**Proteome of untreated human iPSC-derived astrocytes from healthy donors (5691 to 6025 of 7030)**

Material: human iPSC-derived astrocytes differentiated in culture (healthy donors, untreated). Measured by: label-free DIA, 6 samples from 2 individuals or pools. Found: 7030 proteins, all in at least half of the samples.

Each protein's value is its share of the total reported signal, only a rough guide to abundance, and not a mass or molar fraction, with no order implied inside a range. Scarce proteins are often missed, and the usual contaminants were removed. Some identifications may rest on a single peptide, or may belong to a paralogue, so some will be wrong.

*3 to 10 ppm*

| symbol | protein |
| --- | --- |
| ABHD4 | (Lyso)-N-acylphosphatidylethanolamine lipase |
| ABL2 | Tyrosine-protein kinase ABL2 |
| ADAMTS12 | A disintegrin and metalloproteinase with thrombospondin motifs 12 |
| ADAMTSL4 | ADAMTS-like protein 4 |
| AKAP10 | A-kinase anchor protein 10, mitochondrial |
| ALG6 | Dolichyl pyrophosphate Man9GlcNAc2 alpha-1,3-glucosyltransferase |
| ALKBH4 | Alpha-ketoglutarate-dependent dioxygenase alkB homolog 4 |
| AMOTL2 | Angiomotin-like protein 2 |
| AMY2A/AMY1B/AMY1C/… | Pancreatic alpha-amylase |
| ANAPC10 | Anaphase-promoting complex subunit 10 |
| ANAPC2 | Anaphase-promoting complex subunit 2 |
| APC | Adenomatous polyposis coli protein |
| APOBEC3F | DNA dC->dU-editing enzyme APOBEC-3F |
| ARHGAP21 | Rho GTPase-activating protein 21 |
| ARID2 | AT-rich interactive domain-containing protein 2 |
| ARL10 | ADP-ribosylation factor-like protein 10 |
| ATP13A3 | Polyamine-transporting ATPase 13A3 |
| ATP2B2 | Plasma membrane calcium-transporting ATPase 2 |
| ATP8B2 | Phospholipid-transporting ATPase ID |
| BAZ2A | Bromodomain adjacent to zinc finger domain protein 2A |
| BCL2L1 | Bcl-2-like protein 1 |
| BGN | Biglycan |
| BIN3 | Bridging integrator 3 |
| BLTP3A | Bridge-like lipid transfer protein family member 3A |
| BMPR2 | Bone morphogenetic protein receptor type-2 |
| BNIP3L | BCL2/adenovirus E1B 19 kDa protein-interacting protein 3-like |
| BOLA3 | BolA-like protein 3 |
| BSDC1 | BSD domain-containing protein 1 |
| BTN2A1 | Butyrophilin subfamily 2 member A1 |
| BUD13 | BUD13 homolog |
| C17orf75 | Protein Njmu-R1 |
| C19orf53 | Leydig cell tumor 10 kDa protein homolog |
| C1orf52 | UPF0690 protein C1orf52 |
| C4B | Complement C4-B |
| CA13 | Carbonic anhydrase 13 |
| CACTIN | Splicing factor Cactin |
| CAMK1/CAMK1D | Calcium/calmodulin-dependent protein kinase type 1 |
| CAMK1D | Calcium/calmodulin-dependent protein kinase type 1D |
| CAMKK2 | Calcium/calmodulin-dependent protein kinase kinase 2 |
| CASC3 | Protein CASC3 |
| CCDC186 | Coiled-coil domain-containing protein 186 |
| CCNL2 | Cyclin-L2 |
| CCNT2 | Cyclin-T2 |
| CCNYL1 | Cyclin-Y-like protein 1 |
| CEP44 | Centrosomal protein of 44 kDa |
| CFAP410 | Cilia- and flagella-associated protein 410 |
| CGGBP1 | CGG triplet repeat-binding protein 1 |
| CGNL1 | Cingulin-like protein 1 |
| CHD8 | Chromodomain-helicase-DNA-binding protein 8 |
| CHML | Rab proteins geranylgeranyltransferase component A 2 |
| CHMP4A | Charged multivesicular body protein 4a |
| CHRNE | Acetylcholine receptor subunit epsilon |
| CLDND1 | Claudin domain-containing protein 1 |
| CLEC16A | Protein CLEC16A |
| CLMN | Calmin |
| CLN3 | Battenin |
| CMIP | C-Maf-inducing protein |
| CMTM4 | CKLF-like MARVEL transmembrane domain-containing protein 4 |
| CMTR2 | Cap-specific mRNA (nucleoside-2'-O-)-methyltransferase 2 |
| CNOT8 | CCR4-NOT transcription complex subunit 8 |
| CNOT9 | CCR4-NOT transcription complex subunit 9 |
| COA3 | Cytochrome c oxidase assembly factor 3 homolog, mitochondrial |
| COQ6 | Ubiquinone biosynthesis monooxygenase COQ6, mitochondrial |
| COX15 | Heme A synthase COX15 |
| CPAP | Centrosomal P4.1-associated protein |
| CTHRC1 | Collagen triple helix repeat-containing protein 1 |
| CTU1 | Cytoplasmic tRNA 2-thiolation protein 1 |
| CUEDC1 | CUE domain-containing protein 1 |
| CYP2S1 | Cytochrome P450 2S1 |
| CYP2U1 | Cytochrome P450 2U1 |
| DCAF16 | DDB1- and CUL4-associated factor 16 |
| DCP1A | mRNA-decapping enzyme 1A |
| DDX49 | Probable ATP-dependent RNA helicase DDX49 |
| DES | Desmin |
| DGAT1 | Diacylglycerol O-acyltransferase 1 |
| DHX35 | Probable ATP-dependent RNA helicase DHX35 |
| DMXL2 | DmX-like protein 2 |
| DNAJC25 | DnaJ homolog subfamily C member 25 |
| DNAJC30 | DnaJ homolog subfamily C member 30, mitochondrial |
| DNM3 | Dynamin-3 |
| DPY19L3 | Protein C-mannosyl-transferase DPY19L3 |
| DYNC1I1 | Cytoplasmic dynein 1 intermediate chain 1 |
| EED | Polycomb protein EED |
| ELP6 | Elongator complex protein 6 |
| EMP3 | Epithelial membrane protein 3 |
| ENPP4 | Bis(5'-adenosyl)-triphosphatase ENPP4 |
| EP400 | E1A-binding protein p400 |
| EVL | Ena/VASP-like protein |
| FAM171A2 | Protein FAM171A2 |
| FAM210A | Protein FAM210A |
| FANCI | Fanconi anemia group I protein |
| FBXL20 | F-box/LRR-repeat protein 20 |
| FBXO45 | F-box/SPRY domain-containing protein 1 |
| FER | Tyrosine-protein kinase Fer |
| FGFR1 | Fibroblast growth factor receptor 1 |
| FOXO3 | Forkhead box protein O3 |
| FRAS1 | Extracellular matrix organizing protein FRAS1 |
| GALK2 | N-acetylgalactosamine kinase |
| GAP43 | Neuromodulin |
| GATB | Glutamyl-tRNA(Gln) amidotransferase subunit B, mitochondrial |
| GGT5 | Glutathione hydrolase 5 proenzyme |
| GRB10 | Growth factor receptor-bound protein 10 |
| GREM1 | Gremlin-1 |
| GTPBP10 | GTP-binding protein 10 |
| HAUS6 | HAUS augmin-like complex subunit 6 |
| HEATR5B | HEAT repeat-containing protein 5B |
| HELZ2 | 3'-5' exoribonuclease HELZ2 |
| HERC1 | Probable E3 ubiquitin-protein ligase HERC1 |
| HIRA | Protein HIRA |
| HMGN5 | High mobility group nucleosome-binding domain-containing protein 5 |
| HPS5 | BLOC-2 complex member HPS5 |
| HSF1 | Heat shock factor protein 1 |
| HSPA2 | Heat shock-related 70 kDa protein 2 |
| HYCC1 | Hyccin |
| HYPK | Huntingtin-interacting protein K |
| IFNGR1 | Interferon gamma receptor 1 |
| IFT56 | Intraflagellar transport protein 56 |
| IGFBP2 | Insulin-like growth factor-binding protein 2 |
| IL1RAP | Interleukin-1 receptor accessory protein |
| INPP1 | Inositol polyphosphate 1-phosphatase |
| INTS9 | Integrator complex subunit 9 |
| IRF2BP1 | Interferon regulatory factor 2-binding protein 1 |
| ITGA1 | Integrin alpha-1 |
| JCAD | Junctional cadherin 5-associated protein |
| KDM5C | Lysine-specific demethylase 5C |
| KHK | Ketohexokinase |
| KHNYN | Protein KHNYN |
| KIAA1671 | Uncharacterized protein KIAA1671 |
| KIF21A | Kinesin-like protein KIF21A |
| KIF4A | Chromosome-associated kinesin KIF4A |
| KIN | DNA/RNA-binding protein KIN17 |
| L1CAM | Neural cell adhesion molecule L1 |
| LAGE3 | EKC/KEOPS complex subunit LAGE3 |
| LDAF1 | Lipid droplet assembly factor 1 |
| LENG8 | Leukocyte receptor cluster member 8 |
| LPGAT1 | Acyl-CoA:lysophosphatidylglycerol acyltransferase 1 |
| LRCH2 | Leucine-rich repeat and calponin homology domain-containing protein 2 |
| LRIG3/LRIG1 | Leucine-rich repeats and immunoglobulin-like domains protein 3 |
| LRRC39 | Leucine-rich repeat-containing protein 39 |
| LSM1 | U6 snRNA-associated Sm-like protein LSm1 |
| LTBP2 | Latent-transforming growth factor beta-binding protein 2 |
| LUM | Lumican |
| LYN/HCK | Tyrosine-protein kinase Lyn |
| LZTR1 | Leucine-zipper-like transcriptional regulator 1 |
| MAGED4 | Melanoma-associated antigen D4 |
| MAGI1 | Membrane-associated guanylate kinase, WW and PDZ domain-containing protein 1 |
| MAP3K2 | Mitogen-activated protein kinase kinase kinase 2 |
| MAP3K3/MAP3K2 | Mitogen-activated protein kinase kinase kinase 3 |
| MAP4K2 | Mitogen-activated protein kinase kinase kinase kinase 2 |
| MAPKAP1 | Target of rapamycin complex 2 subunit MAPKAP1 |
| MED12L/MED12 | Mediator of RNA polymerase II transcription subunit 12-like protein |
| MED14 | Mediator of RNA polymerase II transcription subunit 14 |
| MET/SRC | Hepatocyte growth factor receptor |
| METTL16 | RNA N(6)-adenosine-methyltransferase METTL16 |
| MFSD3 | Major facilitator superfamily domain-containing protein 3 |
| MFSD8 | Major facilitator superfamily domain-containing protein 8 |
| MGAT4B | Alpha-1,3-mannosyl-glycoprotein 4-beta-N-acetylglucosaminyltransferase B |
| MICA | MHC class I polypeptide-related sequence A |
| MIEF1 | Mitochondrial dynamics protein MIEF1 |
| MIER1 | Mesoderm induction early response protein 1 |
| MKLN1 | Muskelin |
| MLH1 | DNA mismatch repair protein Mlh1 |
| MSL1 | Male-specific lethal 1 homolog |
| MT-CYB | Cytochrome b |
| MTA3 | Metastasis-associated protein MTA3 |
| MTCL2 | Microtubule cross-linking factor 2 |
| MTERF4 | Transcription termination factor 4, mitochondrial |
| MTFP1 | Mitochondrial fission process protein 1 |
| MTM1 | Myotubularin |
| MTSS2 | Protein MTSS 2 |
| MYD88 | Myeloid differentiation primary response protein MyD88 |
| NAA20 | N-alpha-acetyltransferase 20 |
| NAALADL2 | Inactive N-acetylated-alpha-linked acidic dipeptidase-like protein 2 |
| NCS1 | Neuronal calcium sensor 1 |
| NDUFAF5 | Arginine-hydroxylase NDUFAF5, mitochondrial |
| NEBL | Nebulette |
| NKIRAS2 | NF-kappa-B inhibitor-interacting Ras-like protein 2 |
| NLGN2 | Neuroligin-2 |
| NME6 | Nucleoside diphosphate kinase 6 |
| NOP9 | Nucleolar protein 9 |
| NOTCH1/NOTCH2 | Neurogenic locus notch homolog protein 1 |
| NRF1 | Nuclear respiratory factor 1 |
| NSMAF | Protein FAN |
| NSMCE4A | Non-structural maintenance of chromosomes element 4 homolog A |
| NUCB2 | Nucleobindin-2 |
| NYNRIN | Protein NYNRIN |
| OAS1 | 2'-5'-oligoadenylate synthase 1 |
| OR1M1 | Olfactory receptor 1M1 |
| P2RX4 | P2X purinoceptor 4 |
| P3H2 | Prolyl 3-hydroxylase 2 |
| PAPLN | Papilin |
| PBX2 | Pre-B-cell leukemia transcription factor 2 |
| PCDHGA10 | Protocadherin gamma-A10 |
| PCDHGB4/PCDHGB7/PCDHGB6 | Protocadherin gamma-B4 |
| PCIF1 | mRNA (2'-O-methyladenosine-N(6)-)-methyltransferase |
| PDGFRL | Platelet-derived growth factor receptor-like protein |
| PDK1 | [Pyruvate dehydrogenase (acetyl-transferring)] kinase isozyme 1, mitochondrial |
| PDZD8 | PDZ domain-containing protein 8 |
| PEDS1 | Plasmanylethanolamine desaturase 1 |
| PFDN4 | Prefoldin subunit 4 |
| PGAP6 | Post-GPI attachment to proteins factor 6 |
| PGS1 | CDP-diacylglycerol--glycerol-3-phosphate 3-phosphatidyltransferase, mitochondrial |
| PHF21A | PHD finger protein 21A |
| PIK3CB | Phosphatidylinositol 4,5-bisphosphate 3-kinase catalytic subunit beta isoform |
| PISD | Phosphatidylserine decarboxylase proenzyme, mitochondrial |
| PITPNC1 | Cytoplasmic phosphatidylinositol transfer protein 1 |
| PLAUR | Urokinase plasminogen activator surface receptor |
| PLCB1 | 1-phosphatidylinositol 4,5-bisphosphate phosphodiesterase beta-1 |
| PLEKHA3 | Pleckstrin homology domain-containing family A member 3 |
| PLEKHG2 | Pleckstrin homology domain-containing family G member 2 |
| PLEKHM1 | Pleckstrin homology domain-containing family M member 1 |
| PLPP6 | Polyisoprenoid diphosphate/phosphate phosphohydrolase PLPP6 |
| PNISR | Arginine/serine-rich protein PNISR |
| PNPLA4 | Patatin-like phospholipase domain-containing protein 4 |
| POLA2 | DNA polymerase alpha subunit B |
| POLR3B | DNA-directed RNA polymerase III subunit RPC2 |
| POMGNT2 | Protein O-linked-mannose beta-1,4-N-acetylglucosaminyltransferase 2 |
| PPP3R1 | Calcineurin subunit B type 1 |
| PPTC7 | Protein phosphatase PTC7 homolog |
| PRICKLE2 | Prickle-like protein 2 |
| PRKAR1B | cAMP-dependent protein kinase type I-beta regulatory subunit |
| PRMT6 | Protein arginine N-methyltransferase 6 |
| PRMT9 | Protein arginine N-methyltransferase 9 |
| PSEN2 | Presenilin-2 |
| PTER | N-acetyltaurine hydrolase |
| PTGS2 | Prostaglandin G/H synthase 2 |
| PTP4A2/PTP4A1 | Protein tyrosine phosphatase type IVA 2 |
| PXK | PX domain-containing protein kinase-like protein |
| QRSL1 | Glutamyl-tRNA(Gln) amidotransferase subunit A, mitochondrial |
| RBKS | Ribokinase |
| RC3H1/RC3H2 | Roquin-1 |
| RELB | Transcription factor RelB |
| REPS2/REPS1 | RalBP1-associated Eps domain-containing protein 2 |
| RETREG2 | Reticulophagy regulator 2 |
| RFC3 | Replication factor C subunit 3 |
| RFK | Riboflavin kinase |
| RGL1 | Ral guanine nucleotide dissociation stimulator-like 1 |
| RMDN2 | Regulator of microtubule dynamics protein 2 |
| RNF13 | E3 ubiquitin-protein ligase RNF13 |
| RNF167 | E3 ubiquitin-protein ligase RNF167 |
| RNGTT | mRNA-capping enzyme |
| RPRD1A | Regulation of nuclear pre-mRNA domain-containing protein 1A |
| RPS6KC1 | Ribosomal protein S6 kinase delta-1 |
| RPUSD2 | Pseudouridylate synthase RPUSD2 |
| RRAD | GTP-binding protein RAD |
| RTF2 | Replication termination factor 2 |
| SAMD1 | Sterile alpha motif domain-containing protein 1 |
| SAMD8 | Sphingomyelin synthase-related protein 1 |
| SAMD9L | Sterile alpha motif domain-containing protein 9-like |
| SC5D | Lathosterol oxidase |
| SCAPER | S phase cyclin A-associated protein in the endoplasmic reticulum |
| SCRN3 | Secernin-3 |
| SELENOS | Selenoprotein S |
| SESTD1 | SEC14 domain and spectrin repeat-containing protein 1 |
| SFXN4 | Sideroflexin-4 |
| SH2B1 | SH2B adapter protein 1 |
| SH3BP5L | SH3 domain-binding protein 5-like |
| SIRT1 | NAD-dependent protein deacetylase sirtuin-1 |
| SIRT3 | NAD-dependent protein deacetylase sirtuin-3, mitochondrial |
| SLC1A4 | Neutral amino acid transporter A |
| SLC30A5 | Proton-coupled zinc antiporter SLC30A5 |
| SLC35B3 | Adenosine 3'-phospho 5'-phosphosulfate transporter 2 |
| SLC39A14 | Metal cation symporter ZIP14 |
| SLC5A6 | Sodium-dependent multivitamin transporter |
| SLFN11 | Schlafen family member 11 |
| SMARCAL1 | SWI/SNF-related matrix-associated actin-dependent regulator of chromatin subfamily A-like protein 1 |
| SMTN | Smoothelin |
| SNX13 | Sorting nexin-13 |
| SNX30 | Sorting nexin-30 |
| SPECC1 | Cytospin-B |
| SPIRE1 | Protein spire homolog 1 |
| SPOUT1 | 28S rRNA (uridine-N(3))-methyltransferase |
| STAMBPL1 | AMSH-like protease |
| STEEP1 | STING ER exit protein |
| STRADA | STE20-related kinase adapter protein alpha |
| STS | Steryl-sulfatase |
| STX6 | Syntaxin-6 |
| SUFU | Suppressor of fused homolog |
| SULT1E1 | Sulfotransferase 1E1 |
| SUPT4H1 | Transcription elongation factor SPT4 |
| SYTL2 | Synaptotagmin-like protein 2 |
| TACC3 | Transforming acidic coiled-coil-containing protein 3 |
| TAF6 | Transcription initiation factor TFIID subunit 6 |
| TAGLN3 | Transgelin-3 |
| TAPT1 | Transmembrane anterior posterior transformation protein 1 homolog |
| TBC1D8B | TBC1 domain family member 8B |
| TCEAL4 | Transcription elongation factor A protein-like 4 |
| TCN2 | Transcobalamin-2 |
| TDRD7 | Tudor domain-containing protein 7 |
| TENM2 | Teneurin-2 |
| TFDP1 | Transcription factor Dp-1 |
| TFE3 | Transcription factor E3 |
| TGS1 | Trimethylguanosine synthase |
| TIGD7 | Tigger transposable element-derived protein 7 |
| TLCD2 | TLC domain-containing protein 2 |
| TLE3 | Transducin-like enhancer protein 3 |
| TLE4 | Transducin-like enhancer protein 4 |
| TLK2 | Serine/threonine-protein kinase tousled-like 2 |
| TMBIM6 | Bax inhibitor 1 |
| TMEM135 | Transmembrane protein 135 |
| TMEM35B | Transmembrane protein 35B |
| TMEM47 | Transmembrane protein 47 |
| TMLHE | Trimethyllysine dioxygenase, mitochondrial |
| TNF | Tumor necrosis factor |
| TOE1 | Target of EGR1 protein 1 |
| TOMM40L | Mitochondrial import receptor subunit TOM40B |
| TOP3B | DNA topoisomerase 3-beta-1 |
| TPST1 | Protein-tyrosine sulfotransferase 1 |
| TRAPPC6B | Trafficking protein particle complex subunit 6B |
| TRIM24 | Transcription intermediary factor 1-alpha |
| TRIM33 | E3 ubiquitin-protein ligase TRIM33 |
| TRIM47 | E3 ubiquitin-protein ligase TRIM47 |
| TRMT61A | tRNA (adenine(58)-N(1))-methyltransferase catalytic subunit TRMT61A |
| TRPS1 | Zinc finger transcription factor Trps1 |
| TSC22D4 | TSC22 domain family protein 4 |
| TSEN15 | tRNA-splicing endonuclease subunit Sen15 |
| TSKU | Tsukushi |
| TXNDC15 | Thioredoxin domain-containing protein 15 |
| UBQLN1 | Ubiquilin-1 |
| UBQLN2 | Ubiquilin-2 |
| UPRT | Uracil phosphoribosyltransferase homolog |
| VAMP4 | Vesicle-associated membrane protein 4 |
| VEZT | Vezatin |
| VLDLR | Very low-density lipoprotein receptor |
| VPS37A | Vacuolar protein sorting-associated protein 37A |
| WRAP53 | Telomerase Cajal body protein 1 |
| XPO6 | Exportin-6 |
| ZBTB1 | Zinc finger and BTB domain-containing protein 1 |
| ZDHHC7 | Palmitoyltransferase ZDHHC7 |
| ZMYM3/ZMYM4/ZMYM2 | Zinc finger MYM-type protein 3 |
| ZNF318 | Zinc finger protein 318 |
| ZNF346 | Zinc finger protein 346 |
| ZNF532 | Zinc finger protein 532 |
| ZNF609 | Zinc finger protein 609 |
| ZWILCH | Protein zwilch homolog |